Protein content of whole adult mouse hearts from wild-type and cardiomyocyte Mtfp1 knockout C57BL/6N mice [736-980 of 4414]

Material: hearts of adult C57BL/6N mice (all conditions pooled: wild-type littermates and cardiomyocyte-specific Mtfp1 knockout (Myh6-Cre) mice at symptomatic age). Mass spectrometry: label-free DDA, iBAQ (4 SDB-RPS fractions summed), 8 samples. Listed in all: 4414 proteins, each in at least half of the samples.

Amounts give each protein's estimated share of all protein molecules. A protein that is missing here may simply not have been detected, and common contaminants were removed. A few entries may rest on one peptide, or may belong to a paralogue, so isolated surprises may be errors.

736. Beta-centractin (Actr1b); 77 ppm
737. Microtubule-associated protein RP/EB family member 2 (Mapre2); 77 ppm
738. Large ribosomal subunit protein uL3-like (Rpl3l); 77 ppm
739. Nucleophosmin (Npm1); 76 ppm
740. Oxidoreductase NAD-binding domain-containing protein 1 (Oxnad1); 76 ppm
741. NADH-cytochrome b5 reductase 3 (Cyb5r3); 75 ppm
742. Dual specificity protein phosphatase 3 (Dusp3); 75 ppm
743. Acylphosphatase-1 (Acyp1); 75 ppm
744. Carboxymethylenebutenolidase homolog (Cmbl); 75 ppm
745. Ubiquitin-like protein NEDD8 (Nedd8); 75 ppm
746. Isoaspartyl peptidase/L-asparaginase (Asrgl1); 75 ppm
747. Junctophilin-2 (Jph2); 75 ppm
748. T-complex protein 1 subunit eta (Cct7); 75 ppm
749. Ras-related protein Rab-1B (Rab1b); 74 ppm
750. T-complex protein 1 subunit epsilon (Cct5); 74 ppm
751. Cysteine-rich protein 1 (Crip1); 74 ppm
752. Sulfite oxidase, mitochondrial (Suox); 74 ppm
753. Inosine triphosphate pyrophosphatase (Itpa); 74 ppm
754. Small ribosomal subunit protein eS27-like (Rps27l); 74 ppm
755. Cytochrome c oxidase assembly factor 7 (Coa7); 74 ppm
756. Annexin A11 (Anxa11); 73 ppm
757. Large ribosomal subunit protein eL21 (Rpl21); 73 ppm
758. Iron-sulfur cluster assembly factor IBA57, mitochondrial (Iba57); 73 ppm
759. ADP-ribosylhydrolase like 1 (Adprhl1); 73 ppm
760. Chloride intracellular channel protein 1 (Clic1); 73 ppm
761. Fermitin family homolog 2 (Fermt2); 73 ppm
762. Glycerol-3-phosphate phosphatase (Pgp); 73 ppm
763. Antithrombin-III (Serpinc1); 73 ppm
764. Beta-2-microglobulin (B2m); 73 ppm
765. SERPINE1 mRNA-binding protein 1 (Serbp1); 73 ppm
766. Actin-related protein 3 (Actr3); 72 ppm
767. Ras-related protein Rab-2A (Rab2a/Rab2b); 72 ppm
768. NADH-ubiquinone oxidoreductase chain 2 (mt-Nd2); 72 ppm
769. Large ribosomal subunit protein eL42 (Rpl36a); 72 ppm
770. T-complex protein 1 subunit alpha (Tcp1); 72 ppm
771. NADH dehydrogenase [ubiquinone] flavoprotein 3, mitochondrial (Ndufv3); 72 ppm
772. Glycine cleavage system H protein, mitochondrial (Gcsh); 71 ppm
773. Histone H2A type 1-P (Hist1h2ap/Hist1h2ao/Hist1h2an/…); 71 ppm
774. Beta-2-glycoprotein 1 (Apoh); 71 ppm
775. Ras-related protein R-Ras2 (Rras2); 70 ppm
776. Proteasome subunit beta type-7 (Psmb7); 70 ppm
777. Mitochondrial import receptor subunit TOM6 homolog (Tomm6); 70 ppm
778. Glycogen [starch] synthase, muscle (Gys1); 69 ppm
779. Reticulon-1 (Rtn1); 69 ppm
780. Ribosome-recycling factor, mitochondrial (Mrrf); 69 ppm
781. Adrenodoxin, mitochondrial (Fdx1); 69 ppm
782. Small ribosomal subunit protein eS10 (Rps10); 69 ppm
783. Ecto-ADP-ribosyltransferase 3 (Art3); 69 ppm
784. Major urinary protein 1 (Mup1); 68 ppm
785. Transcriptional activator protein Pur-alpha (Pura); 68 ppm
786. T-complex protein 1 subunit gamma (Cct3); 68 ppm
787. Clusterin (Clu); 68 ppm
788. Cytochrome c oxidase subunit 7A2, mitochondrial (Cox7a2); 68 ppm
789. C->U-editing enzyme APOBEC-2 (Apobec2); 68 ppm
790. CDGSH iron-sulfur domain-containing protein 2 (Cisd2); 67 ppm
791. Outer mitochondrial transmembrane helix translocase (Atad1); 67 ppm
792. S-phase kinase-associated protein 1 (Skp1); 67 ppm
793. 14-3-3 protein theta (Ywhaq); 67 ppm
794. Complex III assembly factor LYRM7 (Lyrm7); 67 ppm
795. Hydroxyacid-oxoacid transhydrogenase, mitochondrial (Adhfe1); 66 ppm
796. Protein disulfide-isomerase A6 (Pdia6); 66 ppm
797. Proteasome subunit beta type-4 (Psmb4); 66 ppm
798. Distal membrane-arm assembly complex protein 1 (Dmac1); 66 ppm
799. Frataxin, mitochondrial (Fxn); 66 ppm
800. Dynactin subunit 2 (Dctn2); 66 ppm
801. Histone H1.0 (H1-0); 66 ppm
802. Prostaglandin E synthase 3 (Ptges3); 66 ppm
803. Profilin-2 (Pfn2); 66 ppm
804. Scaffold protein ILK (Ilk); 66 ppm
805. NK13 (Serpinb6b); 65 ppm
806. Catenin alpha-1 (Ctnna1); 65 ppm
807. Septin-7 (Septin7); 65 ppm
808. Trimeric intracellular cation channel type A (Tmem38a); 65 ppm
809. Histone H1.3 (H1-3); 65 ppm
810. Lipoprotein lipase (Lpl); 65 ppm
811. Isochorismatase domain-containing protein 1 (Isoc1); 65 ppm
812. Mitochondrial import inner membrane translocase subunit TIM16 (Pam16); 64 ppm
813. Aquaporin-1 (Aqp1); 64 ppm
814. Guanine nucleotide-binding protein G(I)/G(S)/G(O) subunit gamma-12 (Gng12); 64 ppm
815. Haptoglobin (Hp); 64 ppm
816. NSFL1 cofactor p47 (Nsfl1c); 64 ppm
817. 26S proteasome regulatory subunit 7 (Psmc2); 64 ppm
818. Nucleosome assembly protein 1-like 4 (Nap1l4); 64 ppm
819. Sulfide:quinone oxidoreductase, mitochondrial (Sqor); 64 ppm
820. Small ribosomal subunit protein eS24 (Rps24); 64 ppm
821. Large ribosomal subunit protein eL19 (Rpl19); 64 ppm
822. Proteasome activator complex subunit 2 (Psme2); 63 ppm
823. 26S proteasome regulatory subunit 6B (Psmc4); 63 ppm
824. Centromere/kinetochore protein zw10 homolog (Zw10); 63 ppm
825. Superoxide dismutase [Cu-Zn] (Sod1); 63 ppm
826. ATPase family AAA domain-containing protein 3A (Atad3a); 63 ppm
827. Mitochondrial-processing peptidase subunit beta (Pmpcb); 62 ppm
828. Adapter Sh3bgrl (Sh3bgrl); 62 ppm
829. Thioredoxin domain-containing protein 17 (Txndc17); 62 ppm
830. Vesicle-associated membrane protein-associated protein A (Vapa); 62 ppm
831. Transmembrane protein 143 (Tmem143); 61 ppm
832. Peroxisomal acyl-coenzyme A oxidase 1 (Acox1); 61 ppm
833. Enoyl-CoA hydratase domain-containing protein 3, mitochondrial (Echdc3); 61 ppm
834. Talin-1 (Tln1); 61 ppm
835. cAMP-dependent protein kinase catalytic subunit alpha (Prkaca); 61 ppm
836. BRI3-binding protein (Bri3bp); 60 ppm
837. Peptidyl-tRNA hydrolase 2, mitochondrial (Ptrh2); 60 ppm
838. Peroxisomal multifunctional enzyme type 2 (Hsd17b4); 60 ppm
839. Pyruvate carboxylase, mitochondrial (Pc); 60 ppm
840. Nicotinamide/nicotinic acid mononucleotide adenylyltransferase 3 (Nmnat3); 60 ppm
841. Proteasome subunit beta type-1 (Psmb1); 60 ppm
842. F-actin-capping protein subunit alpha-2 (Capza2); 59 ppm
843. Aspartate--tRNA ligase, cytoplasmic (Dars1); 59 ppm
844. Homeodomain-only protein (Hopx); 59 ppm
845. Inorganic pyrophosphatase (Ppa1); 59 ppm
846. BolA-like protein 1 (Bola1); 59 ppm
847. Protein CutA (Cuta); 59 ppm
848. Cytoplasmic dynein 1 heavy chain 1 (Dync1h1); 59 ppm
849. Obg-like ATPase 1 (Ola1); 59 ppm
850. Mitochondrial potassium channel ATP-binding subunit (Abcb8); 59 ppm
851. Transmembrane emp24 domain-containing protein 10 (Tmed10); 59 ppm
852. Ubiquitin carboxyl-terminal hydrolase 5 (Usp5); 59 ppm
853. Reticulon-2 (Rtn2); 58 ppm
854. Vacuolar protein sorting-associated protein 35 (Vps35); 58 ppm
855. ATP synthase mitochondrial F1 complex assembly factor 1 (Atpaf1); 58 ppm
856. Heat shock protein beta-8 (Hspb8); 58 ppm
857. Sodium/potassium-transporting ATPase subunit alpha-2 (Atp1a2); 58 ppm
858. Iron-sulfur cluster assembly 1 homolog, mitochondrial (Isca1); 58 ppm
859. Adenylyl cyclase-associated protein 1 (Cap1); 58 ppm
860. Prosaposin (Psap); 58 ppm
861. Delta-sarcoglycan (Sgcd); 58 ppm
862. Pterin-4-alpha-carbinolamine dehydratase 2 (Pcbd2); 57 ppm
863. 26S proteasome regulatory subunit 6A (Psmc3); 57 ppm
864. 26S proteasome non-ATPase regulatory subunit 11 (Psmd11); 57 ppm
865. Medium-chain acyl-CoA ligase ACSF2, mitochondrial (Acsf2); 57 ppm
866. Peptidyl-prolyl cis-trans isomerase B (Ppib); 57 ppm
867. Transcription factor BTF3 (Btf3); 57 ppm
868. Cysteine desulfurase (Nfs1); 57 ppm
869. Ig kappa chain V-II region 26-10 (Igkv1-110); 57 ppm
870. Proteasome subunit beta type-3 (Psmb3); 57 ppm
871. Aspartyl aminopeptidase (Dnpep); 56 ppm
872. Glutamine synthetase (Glul); 56 ppm
873. Alpha-aminoadipic semialdehyde dehydrogenase (Aldh7a1); 56 ppm
874. Delta-aminolevulinic acid dehydratase (Alad); 56 ppm
875. Sodium/calcium exchanger 1 (Slc8a1); 56 ppm
876. LIM and senescent cell antigen-like-containing domain protein (Lims1); 56 ppm
877. Heterogeneous nuclear ribonucleoproteins A2/B1 (Hnrnpa2b1); 56 ppm
878. BAG family molecular chaperone regulator 3 (Bag3); 56 ppm
879. Calpain small subunit 1 (Capns1); 56 ppm
880. Tyrosine-protein phosphatase non-receptor type 11 (Ptpn11); 56 ppm
881. NADP-dependent malic enzyme (Me1); 56 ppm
882. Cytochrome c oxidase assembly factor 3 homolog, mitochondrial (Coa3); 56 ppm
883. Iron-sulfur cluster assembly enzyme ISCU (Iscu); 55 ppm
884. Transmembrane protein 256 (Tmem256); 55 ppm
885. Mitochondrial import receptor subunit TOM20 homolog (Tomm20); 55 ppm
886. Stomatin (Stom); 55 ppm
887. Low molecular weight phosphotyrosine protein phosphatase (Acp1); 55 ppm
888. Mitochondrial coenzyme A diphosphatase NUDT8 (Nudt8); 55 ppm
889. 26S proteasome non-ATPase regulatory subunit 7 (Psmd7); 55 ppm
890. Fructose-1,6-bisphosphatase isozyme 2 (Fbp2); 54 ppm
891. Glycerol kinase (Gk); 54 ppm
892. 26S proteasome regulatory subunit 4 (Psmc1); 54 ppm
893. Small COPII coat GTPase SAR1B (Sar1b); 54 ppm
894. Protein phosphatase 1 regulatory subunit 14C (Ppp1r14c); 53 ppm
895. 26S proteasome non-ATPase regulatory subunit 4 (Psmd4); 53 ppm
896. Coiled-coil domain-containing protein 90B, mitochondrial (Ccdc90b); 53 ppm
897. Actin-related protein 2/3 complex subunit 3 (Arpc3); 53 ppm
898. Leukotriene A-4 hydrolase (Lta4h); 53 ppm
899. Protein kinase C and casein kinase II substrate protein 3 (Pacsin3); 53 ppm
900. Deoxyuridine 5'-triphosphate nucleotidohydrolase (Dut); 53 ppm
901. Syntaxin-7 (Stx7); 53 ppm
902. Beta-parvin (Parvb); 53 ppm
903. Ubiquitin carboxyl-terminal hydrolase 14 (Usp14); 53 ppm
904. 26S proteasome regulatory subunit 10B (Psmc6); 53 ppm
905. Basal cell adhesion molecule (Bcam); 52 ppm
906. Ras-related protein Rab-21 (Rab21); 52 ppm
907. COP9 signalosome complex subunit 5 (Cops5); 52 ppm
908. Fumarylacetoacetase (Fah); 52 ppm
909. Ezrin (Ezr); 52 ppm
910. Phosphomannomutase 2 (Pmm2); 51 ppm
911. Beta-taxilin (Txlnb); 51 ppm
912. Bisphosphoglycerate mutase (Bpgm); 51 ppm
913. Histone H2B type 1-C/E/G (H2bc4/H2bc18/H2bc9/…); 51 ppm
914. Kininogen 2 (Kng2); 51 ppm
915. Cytochrome c oxidase assembly factor 6 homolog (Coa6); 51 ppm
916. Hepatoma-derived growth factor (Hdgf); 51 ppm
917. Alpha-methylacyl-CoA racemase (Amacr); 51 ppm
918. ATP synthase peripheral stalk subunit F6, mitochondrial (Atp5pf); 51 ppm
919. Proliferation-associated protein 2G4 (Pa2g4); 50 ppm
920. ADP-ribosylation factor-like protein 8B (Arl8b); 50 ppm
921. Thioredoxin-related transmembrane protein 1 (Tmx1); 50 ppm
922. Large ribosomal subunit protein eL32 (Rpl32); 50 ppm
923. Ig gamma-3 chain C region (Ighg3); 50 ppm
924. Sarcolemmal membrane-associated protein (Slmap); 50 ppm
925. Platelet-activating factor acetylhydrolase IB subunit beta (Pafah1b1); 50 ppm
926. CCHC-type zinc finger nucleic acid binding protein (Cnbp); 49 ppm
927. Cytochrome c oxidase subunit 7A2-like, mitochondrial (Cox7a2l); 49 ppm
928. Transketolase (Tkt); 49 ppm
929. 26S proteasome non-ATPase regulatory subunit 14 (Psmd14); 49 ppm
930. LRP chaperone MESD (Mesd); 49 ppm
931. Quinone oxidoreductase (Cryz); 49 ppm
932. Phosphoglucomutase-like protein 5 (Pgm5); 48 ppm
933. Ig gamma-1 chain C region secreted form (Ighg1); 48 ppm
934. Large ribosomal subunit protein uL3 (Rpl3); 48 ppm
935. Small ribosomal subunit protein uS19 (Rps15); 48 ppm
936. Rab GDP dissociation inhibitor alpha (Gdi1); 48 ppm
937. Prolyl endopeptidase (Prep); 48 ppm
938. RNA transcription, translation and transport factor protein (RTRAF); 48 ppm
939. Ceruloplasmin (Cp); 48 ppm
940. 3'(2'),5'-bisphosphate nucleotidase 1 (Bpnt1); 47 ppm
941. Ras-related protein Rab-5A (Rab5a); 47 ppm
942. Cullin-associated NEDD8-dissociated protein 2 (Cand2); 47 ppm
943. Protein preY, mitochondrial (Pyurf); 47 ppm
944. Sorcin (Sri); 47 ppm
945. Malignant T-cell-amplified sequence 1 (Mcts1); 47 ppm
946. Anamorsin (Ciapin1); 47 ppm
947. L-2-hydroxyglutarate dehydrogenase, mitochondrial (L2hgdh); 47 ppm
948. 26S proteasome regulatory subunit 8 (Psmc5); 46 ppm
949. Mitochondrial import inner membrane translocase subunit Tim8 B (Timm8b); 46 ppm
950. PGC-1 and ERR-induced regulator in muscle protein 1 (Perm1); 46 ppm
951. Calpastatin (Cast); 46 ppm
952. Bifunctional purine biosynthesis protein ATIC (Atic); 46 ppm
953. Aminoacyl tRNA synthase complex-interacting multifunctional protein 1 (Aimp1); 46 ppm
954. Four and a half LIM domains protein 2 (Fhl2); 46 ppm
955. Lysine--tRNA ligase (Kars1); 46 ppm
956. Dehydrogenase/reductase SDR family member 11 (Dhrs11); 46 ppm
957. 1,4-alpha-glucan-branching enzyme (Gbe1); 46 ppm
958. Mitochondrial import inner membrane translocase subunit TIM14 (Dnajc19); 46 ppm
959. 26S proteasome non-ATPase regulatory subunit 2 (Psmd2); 46 ppm
960. U6 snRNA-associated Sm-like protein LSm1 (Lsm1); 46 ppm
961. Calcium/calmodulin-dependent protein kinase type II subunit gamma (Camk2g); 46 ppm
962. Importin subunit beta-1 (Kpnb1); 45 ppm
963. Protein PET100 homolog, mitochondrial (Pet100); 45 ppm
964. RNA-binding protein with multiple splicing (Rbpms); 45 ppm
965. Cytochrome c oxidase copper chaperone (Cox17); 45 ppm
966. 3-oxoacyl-[acyl-carrier-protein] synthase, mitochondrial (Oxsm); 45 ppm
967. Serine hydrolase-like protein (Serhl); 45 ppm
968. Acyl-coenzyme A thioesterase 9, mitochondrial (Acot9/Acot10); 45 ppm
969. Major urinary protein 14 (Mup14); 45 ppm
970. Clathrin light chain B (Cltb); 45 ppm
971. Fibroblast growth factor 1 (Fgf1); 45 ppm
972. Actin-related protein 2 (Actr2); 45 ppm
973. Programmed cell death 6-interacting protein (Pdcd6ip); 45 ppm
974. B-cell receptor-associated protein 31 (Bcap31); 44 ppm
975. TAR DNA-binding protein 43 (Tardbp); 44 ppm
976. Ubiquitin carboxyl-terminal hydrolase isozyme L1 (Uchl1); 44 ppm
977. Slc35a4; 44 ppm
978. Mitochondrial import receptor subunit TOM70 (Tomm70); 44 ppm
979. Bifunctional glutamate/proline--tRNA ligase (Eprs1); 44 ppm
980. Kynurenine--oxoglutarate transaminase 1 (Kyat1); 44 ppm